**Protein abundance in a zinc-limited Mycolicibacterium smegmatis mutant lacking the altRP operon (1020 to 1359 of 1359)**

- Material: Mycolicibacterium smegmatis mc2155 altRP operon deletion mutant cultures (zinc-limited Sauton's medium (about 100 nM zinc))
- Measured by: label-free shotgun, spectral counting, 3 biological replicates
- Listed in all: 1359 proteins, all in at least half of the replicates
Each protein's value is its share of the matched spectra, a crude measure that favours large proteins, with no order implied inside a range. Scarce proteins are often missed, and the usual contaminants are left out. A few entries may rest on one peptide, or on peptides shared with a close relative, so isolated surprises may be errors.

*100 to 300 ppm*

| Gene | Protein name |
| --- | --- |
| aceE | Pyruvate dehydrogenase E1 component |
| alaS | Alanine--tRNA ligase |
| ald | Alanine dehydrogenase |
| argS | Arginine--tRNA ligase |
| efp | Elongation factor P |
| glnA | Glutamine synthetase |
| menB | 1,4-dihydroxy-2-naphthoyl-CoA synthase |
| metXA | Homoserine O-acetyltransferase |
| mpa | Proteasome-associated ATPase |
| mqo | Probable malate:quinone oxidoreductase |
| MSMEG_0080 | ESX-1 secretion-associated protein EspH |
| MSMEG_0424 | Hsp20/alpha crystallin family protein |
| MSMEG_0629 | Trans-aconitate 2-methyltransferase |
| MSMEG_0692 | Molecular chaperone |
| MSMEG_0897 | Four-carbon acid sugar kinase family protein |
| MSMEG_0982 | Immunogenic protein |
| MSMEG_1479 | Putative S-adenosyl-L-methionine-dependent methyltransferase MSMEG_1479/MSMEI_1443 |
| MSMEG_1482 | Putative S-adenosyl-L-methionine-dependent methyltransferase MSMEG_1482/MSMEI_1446 |
| MSMEG_1546 | Coenzyme B12-dependent glycerol dehydrogenase small subunit |
| MSMEG_2516 | Oxidoreductase |
| MSMEG_2622 | Conserved hypothetical alanine rich protein |
| MSMEG_2728 | ABC-type polar-amino-acid transporter |
| MSMEG_2768 | OB-fold nucleic acid binding domain protein |
| MSMEG_2924 | Permease binding-protein component |
| MSMEG_3051 |  |
| MSMEG_3171 | Uncharacterized protein |
| MSMEG_3205 |  |
| MSMEG_3300 | Oxidoreductase, Gfo/Idh/MocA family protein |
| MSMEG_3430 | SAM-dependent methyltransferase |
| MSMEG_3435 | ParD-like antitoxin of type II toxin-antitoxin system |
| MSMEG_4329 | Propionyl-CoA carboxylase beta chain |
| MSMEG_4704 | Acyltransferase family protein |
| MSMEG_4705 | Diacylglycerol O-acyltransferase |
| MSMEG_4884 | Uncharacterized protein |
| MSMEG_4950 |  |
| MSMEG_5017 | Lipoprotein |
| MSMEG_5405 | Transcriptional regulator, ArsR family protein |
| MSMEG_5752 | Knr4/Smi1-like domain-containing protein |
| MSMEG_5786 | Thiredoxin |
| MSMEG_5895 | Virulence factor mce family protein |
| MSMEG_6412 | Uncharacterized protein |
| MSMEG_6639 | Transcriptional regulator, GntR family protein, putative |
| MSMEG_6939 | Soj family protein |
| nusB | Transcription antitermination protein NusB |
| whiA | Probable cell division protein WhiA |

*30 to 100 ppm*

| Id | Protein |
| --- | --- |
| argB | Acetylglutamate kinase |
| atpC | ATP synthase epsilon chain |
| bioB | Biotin synthase |
| dapE | Succinyl-diaminopimelate desuccinylase |
| dapF | Diaminopimelate epimerase |
| dprE1 | Decaprenylphosphoryl-beta-D-ribose oxidase |
| dthD | D-threitol dehydrogenase |
| esxB | ESAT-6-like protein EsxB |
| fhaB | FHA domain-containing protein FhaB |
| glmM | Phosphoglucosamine mutase |
| hisB | Imidazoleglycerol-phosphate dehydratase |
| leuS | Leucine--tRNA ligase |
| lfrR | HTH-type transcriptional repressor LfrR |
| ligB | DNA ligase B |
| mak | Maltokinase |
| mraZ | Transcriptional regulator MraZ |
| MSMEG_0004 | UPF0232 protein MSMEG_0004/MSMEI_0006 |
| MSMEG_0007 | DUF3566 domain-containing protein |
| MSMEG_0030 |  |
| MSMEG_0067 | CobQ/CobB/MinD/ParA nucleotide binding domain-containing protein |
| MSMEG_0076 | Antigen MTB48 |
| MSMEG_0077 | ESX-1 secretion-associated protein |
| MSMEG_0095 | Putative S-adenosyl-L-methionine-dependent methyltransferase MSMEG_0095/MSMEI_0092 |
| MSMEG_0097 | Oxidoreductase, zinc-binding dehydrogenase family protein |
| MSMEG_0110 |  |
| MSMEG_0115 |  |
| MSMEG_0116 | Taurine import ATP-binding protein TauB |
| MSMEG_0129 | Cyclase/dehydrase family protein |
| MSMEG_0139 | Mce-family protein mce1f |
| MSMEG_0212 | Lyase |
| MSMEG_0214 | L-sorbosone dehydrogenase |
| MSMEG_0234 | Metallopeptidase |
| MSMEG_0239 | O-acetylhomoserine/O-acetylserine sulfhydrylase |
| MSMEG_0260 | DNA-binding protein |
| MSMEG_0296 | Transcriptional regulator, MarR family protein |
| MSMEG_0305 | Acyltransferase domain protein |
| MSMEG_0317 |  |
| MSMEG_0387 | Rmt2 protein |
| MSMEG_0399 |  |
| MSMEG_0438 | Periplasmic binding protein |
| MSMEG_0439 | Sulfate exporter family transporter |
| MSMEG_0502 | Glucosidase |
| MSMEG_0540 | Transcriptional regulator, putative |
| MSMEG_0551 | ABC nitrate/sulfonate/bicarbonate transporter, ATPase subunit |
| MSMEG_0552 | OsmC-like protein |
| MSMEG_0575 | MmpS1 protein |
| MSMEG_0597 | DNA ligase D polymerase domain-containing protein |
| MSMEG_0638 | Conserved hypothetical proline and threonine rich protein |
| MSMEG_0655 | 3-oxoacyl-[acyl-carrier-protein] reductase MabA |
| MSMEG_0682 | Mycothiol-dependent maleylpyruvate isomerase metal-binding domain-containing protein |
| MSMEG_0683 | SnoaL-like domain-containing protein |
| MSMEG_0743 | Xanthine dehydrogenase |
| MSMEG_0767 | Lumazine-binding protein |
| MSMEG_0775 | Metallo-beta-lactamase superfamily protein |
| MSMEG_0779 | Short-chain dehydrogenase/reductase SDR |
| MSMEG_0798 | Uncharacterized protein |
| MSMEG_0806 | Hydrolase |
| MSMEG_0847 | NADH-ubiquinone/plastoquinone oxidoreductase chain 4l family protein |
| MSMEG_0887 | Chorismate synthase |
| MSMEG_0932 | ROK family protein |
| MSMEG_0940 | Transmembrane protein |
| MSMEG_0967 | Peptidase |
| MSMEG_0977 | DUF4229 domain-containing protein |
| MSMEG_1005 | Methyltransferase type 11 |
| MSMEG_1015 | Transcriptional regulator, TetR family protein |
| MSMEG_1042 | Intersectin-EH binding protein Ibp1 |
| MSMEG_1047 | Nudix hydrolase |
| MSMEG_1062 | O-succinylbenzoic acid--CoA ligase |
| MSMEG_1129 | D-amino-acid dehydrogenase |
| MSMEG_1176 | PE-PPE domain-containing protein |
| MSMEG_1184 | Serine esterase, cutinase family protein |
| MSMEG_1200 | non-specific serine/threonine protein kinase |
| MSMEG_1214 | Oxidoreductase |
| MSMEG_1215 | Serine/threonine-protein kinase PknE, putative |
| MSMEG_1237 | PASTA domain-containing protein |
| MSMEG_1317 | Transcriptional regulator |
| MSMEG_1356 | DinB superfamily protein |
| MSMEG_1383 | Endonuclease IV |
| MSMEG_1434 | SnoaL-like domain-containing protein |
| MSMEG_1496 |  |
| MSMEG_1515 | histidine kinase |
| MSMEG_1573 |  |
| MSMEG_1578 | Peptidase M22, glycoprotease |
| MSMEG_1594 | Enoyl-CoA hydratase domain-containing protein 3, mitochondrial |
| MSMEG_1610 |  |
| MSMEG_1636 | Putative tRNA (cytidine(34)-2'-O)-methyltransferase |
| MSMEG_1656 |  |
| MSMEG_1676 |  |
| MSMEG_1681 | Endoribonuclease L-PSP superfamily protein |
| MSMEG_1722 | Uncharacterized protein |
| MSMEG_1725 | Transposase |
| MSMEG_1737 | RNA pseudouridylate synthase |
| MSMEG_1804 | RNA polymerase sigma-F factor |
| MSMEG_1806 | MobA-like NTP transferase domain-containing protein |
| MSMEG_1813 | Propionyl-CoA carboxylase beta chain |
| MSMEG_1823 | TIGR03089 family protein |
| MSMEG_1826 | dTDP-RhA:a-D-GlcNAc-diphosphoryl polyprenol, a-3-L-rhamnosyl transferase |
| MSMEG_1850 |  |
| MSMEG_1929 | Uncharacterized protein |
| MSMEG_1930 | RNA helicase |
| MSMEG_1936 | Peptidase metallopeptidase domain-containing protein |
| MSMEG_1959 | UPF0182 protein MSMEG_1959/MSMEI_1915 |
| MSMEG_2037 | Luciferase-like domain-containing protein |
| MSMEG_2046 | GlcNAc-PI de-N-acetylase family protein |
| MSMEG_2065 | YceI like family protein |
| MSMEG_2105 | ATP dependent DNA ligase |
| MSMEG_2119 |  |
| MSMEG_2123 |  |
| MSMEG_2127 | Uroporphyrin-III C-methyltransferase |
| MSMEG_2155 | enoyl-[acyl-carrier-protein] reductase |
| MSMEG_2197 | FAD-dependent oxidoreductase 2 FAD binding domain-containing protein |
| MSMEG_2377 | P49 protein |
| MSMEG_2387 |  |
| MSMEG_2391 |  |
| MSMEG_2397 | Transcriptional regulatory protein, AsnC family protein |
| MSMEG_2398 |  |
| MSMEG_2420 | DUF4878 domain-containing protein |
| MSMEG_2458 | SsuA/THI5-like domain-containing protein |
| MSMEG_2472 | AsnC-family protein transcriptional regulator |
| MSMEG_2585 | DUF1707 domain-containing protein |
| MSMEG_2597 | Aldehyde dehydrogenase |
| MSMEG_2599 | GntR-family protein transcriptional regulator |
| MSMEG_2614 | ElaA protein |
| MSMEG_2615 | Chelatase |
| MSMEG_2753 | Transmembrane protein |
| MSMEG_2758 |  |
| MSMEG_2762 | inositol-phosphate phosphatase |
| MSMEG_2771 | Trk system potassium uptake protein TrkA |
| MSMEG_2778 | Ribonuclease D |
| MSMEG_2789 | Acetyltransferase, GNAT family protein |
| MSMEG_2975 | Metallo-beta-lactamase family protein |
| MSMEG_3056 | ABC transporter ATP-binding protein |
| MSMEG_3139 | Enoyl-CoA hydratase/isomerase |
| MSMEG_3159 | Probable methylmalonyl-CoA mutase large subunit |
| MSMEG_3198 | Hydrolase, NUDIX family protein |
| MSMEG_3216 | thioredoxin-dependent peroxiredoxin |
| MSMEG_3229 | DUF4190 domain-containing protein |
| MSMEG_3257 |  |
| MSMEG_3287 | Hydrolase, alpha/beta fold family protein |
| MSMEG_3302 | Short-chain dehydrogenase/reductase SDR |
| MSMEG_3317 |  |
| MSMEG_3328 | Uncharacterized protein |
| MSMEG_3347 | Nitrilase/cyanide hydratase and apolipoprotein N-acyltransferase |
| MSMEG_3463 | Esterase |
| MSMEG_3465 | Acyl-AMP synthetase |
| MSMEG_3467 | RNA-binding protein |
| MSMEG_3470 | NAD-dependent epimerase/dehydratase |
| MSMEG_3473 |  |
| MSMEG_3491 | Uncharacterized protein |
| MSMEG_3540 | Uncharacterized protein |
| MSMEG_3543 | Soluble secreted antigen MPT53 |
| MSMEG_3558 | Carboxymethylenebutenolidase |
| MSMEG_3582 |  |
| MSMEG_3592 | Secreted protein |
| MSMEG_3628 | ComA operon protein 2 |
| MSMEG_3641 | VWFA domain-containing protein |
| MSMEG_3642 |  |
| MSMEG_3679 | Phosphohydrolase |
| MSMEG_3688 | Uncharacterized protein |
| MSMEG_3738 |  |
| MSMEG_3751 | Hemolysin A |
| MSMEG_3759 | Putative 3-methyladenine DNA glycosylase |
| MSMEG_3810 | Hydrolase |
| MSMEG_3879 | Short chain dehydrogenase |
| MSMEG_3908 | Thioesterase |
| MSMEG_3918 | Uncharacterized protein |
| MSMEG_3952 | Uncharacterized protein |
| MSMEG_3970 | amidase |
| MSMEG_4079 | Hydrolase |
| MSMEG_4088 | Transposase |
| MSMEG_4176 | Activator of Hsp90 ATPase homologue 1/2-like C-terminal domain-containing protein |
| MSMEG_4187 | Cell envelope protein |
| MSMEG_4238 | N-acetyltransferase domain-containing protein |
| MSMEG_4239 | LppM protein |
| MSMEG_4256 | NLP/P60 family protein |
| MSMEG_4257 | Uncharacterized protein |
| MSMEG_4271 | DUF8174 domain-containing protein |
| MSMEG_4274 |  |
| MSMEG_4305 | Phosphoglycerate mutase |
| MSMEG_4311 | SURF1-like protein |
| MSMEG_4322 | Uncharacterized protein |
| MSMEG_4367 | Formamidase |
| MSMEG_4382 | Dehydrogenase/reductase SDR family protein member 10 |
| MSMEG_4399 | Mucin |
| MSMEG_4450 | Alpha/beta hydrolase |
| MSMEG_4502 | Ribosomal RNA small subunit methyltransferase E |
| MSMEG_4561 | ABC Fe3+-siderophores transporter, periplasmic binding protein |
| MSMEG_4572 | DNA-directed DNA polymerase |
| MSMEG_4595 | Probable serine/threonine-protein kinase PknH, putative |
| MSMEG_4598 |  |
| MSMEG_4632 | Saccharopine dehydrogenase |
| MSMEG_4652 | D-oliose 4-ketoreductase |
| MSMEG_4659 | GntR-family protein transcriptional regulator |
| MSMEG_4686 | Oxidoreductase YdbC |
| MSMEG_4690 |  |
| MSMEG_4720 | Mycobacterium membrane protein |
| MSMEG_4804 | Hemophore-related protein |
| MSMEG_4894 | DUF4333 domain-containing protein |
| MSMEG_4905 |  |
| MSMEG_4911 |  |
| MSMEG_4934 | Corrinoid adenosyltransferase |
| MSMEG_4965 | Uncharacterized protein |
| MSMEG_4966 | CalU12 protein |
| MSMEG_4972 | Acetyltransferase |
| MSMEG_4973 | Glyoxalase/bleomycin resistance protein/dioxygenase |
| MSMEG_4978 |  |
| MSMEG_5005 | LprC protein |
| MSMEG_5010 | Smu12A |
| MSMEG_5027 | Glyoxalase family protein |
| MSMEG_5101 | ESX-1 secretion-associated protein |
| MSMEG_5121 | Aminotransferase |
| MSMEG_5164 | Zinc-type alcohol dehydrogenase-like protein |
| MSMEG_5170 | Pyridoxamine 5'-phosphate oxidase family protein |
| MSMEG_5184 | Alpha-methylacyl-CoA racemase |
| MSMEG_5210 | Hydrolase |
| MSMEG_5216 | Glyoxalase family protein |
| MSMEG_5275 | Permease of the major facilitator superfamily protein |
| MSMEG_5276 | 3-hydroxyisobutyryl-CoA hydrolase |
| MSMEG_5285 | Phospholipase, patatin family protein |
| MSMEG_5292 | PASTA domain-containing protein |
| MSMEG_5363 | Uncharacterized protein |
| MSMEG_5388 | Transposase |
| MSMEG_5430 | Retinol dehydrogenase 13 |
| MSMEG_5466 | Oxidoreductase |
| MSMEG_5552 | Uncharacterized protein |
| MSMEG_5614 | 3-keto-5-aminohexanoate cleavage enzyme |
| MSMEG_5615 | DUF985 domain-containing protein |
| MSMEG_5635 | Kanamycin biosynthetic protein |
| MSMEG_5671 | YbaK/prolyl-tRNA synthetase associated region |
| MSMEG_5690 | Cyclase/dehydrase |
| MSMEG_5721 | Acetyl-CoA acetyltransferase |
| MSMEG_5741 | DUF218 domain-containing protein |
| MSMEG_5766 | DUF732 domain-containing protein |
| MSMEG_5773 | Fatty acid desaturase |
| MSMEG_5775 | LytR/CpsA/Psr family protein |
| MSMEG_5795 | 4-amino-4-deoxychorismate lyase |
| MSMEG_5834 | Metallo-beta-lactamase superfamily protein |
| MSMEG_5862 | Short chain dehydrogenase |
| MSMEG_5875 | Uncharacterized protein |
| MSMEG_5887 | Intersectin-EH binding protein Ibp1 |
| MSMEG_5940 | 2-keto-4-pentenoate hydratase |
| MSMEG_6037 | 2-hydroxy-6-ketonona-2,4-dienedioic acid hydrolase |
| MSMEG_6040 | Secreted protein |
| MSMEG_6064 | Lipoprotein |
| MSMEG_6075 |  |
| MSMEG_6081 | Uncharacterized protein |
| MSMEG_6102 |  |
| MSMEG_6235 | Thiopurine S-methyltransferase (Tpmt) superfamily protein |
| MSMEG_6253 | Fur family protein transcriptional regulator |
| MSMEG_6265 | Transcriptional regulator |
| MSMEG_6271 |  |
| MSMEG_6281 | N-acetylmuramoyl-L-alanine amidase |
| MSMEG_6363 | Cysteine desulfurase family protein |
| MSMEG_6373 | 3-keto-5-aminohexanoate cleavage enzyme |
| MSMEG_6391 | Propionyl-CoA carboxylase beta chain |
| MSMEG_6396 | Antigen 85-C |
| MSMEG_6408 | Acyltransferase family protein |
| MSMEG_6451 | Transcriptional regulator, ArsR family protein |
| MSMEG_6454 | Luciferase-like domain-containing protein |
| MSMEG_6464 | Thioesterase domain-containing protein |
| MSMEG_6471 | Glycine/D-amino acid oxidase |
| MSMEG_6482 | Secreted protein |
| MSMEG_6508 | MarR-family protein transcriptional regulator |
| MSMEG_6512 | Acyl-CoA dehydrogenase domain protein |
| MSMEG_6521 | ABC-type quaternary amine transporter |
| MSMEG_6558 | Enoyl-CoA hydratase |
| MSMEG_6574 | Peroxynitrite isomerase 1 |
| MSMEG_6575 | Beta-lactamase |
| MSMEG_6581 | Oxidoreductase, short chain dehydrogenase/reductase family protein |
| MSMEG_6584 | Acyl-CoA dehydrogenase |
| MSMEG_6596 | 5,10-methylenetetrahydrofolate reductase |
| MSMEG_6683 | thioredoxin-dependent peroxiredoxin |
| MSMEG_6723 | Aminobenzoate synthetase |
| MSMEG_6738 | Probable transcriptional regulator YdhC |
| MSMEG_6801 | Kinase, pfkB family protein |
| MSMEG_6815 | Secreted protein |
| MSMEG_6823 | Short-chain dehydrogenase/reductase SDR |
| MSMEG_6864 | Transcription regulator |
| MSMEG_6928 | Secreted protein |
| MSMEG_6935 | N-acetylmuramoyl-L-alanine amidase |
| patA | Phosphatidylinositol mannoside acyltransferase |
| pdxH | Pyridoxine/pyridoxamine 5'-phosphate oxidase |
| pheA | Prephenate dehydratase |
| prfB | Peptide chain release factor 2 |
| prmC | Release factor glutamine methyltransferase |
| psd | Phosphatidylserine decarboxylase proenzyme |
| pth | Peptidyl-tRNA hydrolase |
| purT | Formate-dependent phosphoribosylglycinamide formyltransferase |
| recX | Regulatory protein RecX |
| tatB | Sec-independent protein translocase protein TatB |
| thrB | Homoserine kinase |
| topoM | Topoisomerase subunit TopoM |
| topoN | Topoisomerase subunit TopoN |
| tsaD | tRNA N6-adenosine threonylcarbamoyltransferase |
| whiB2 | Transcriptional regulator WhiB2 |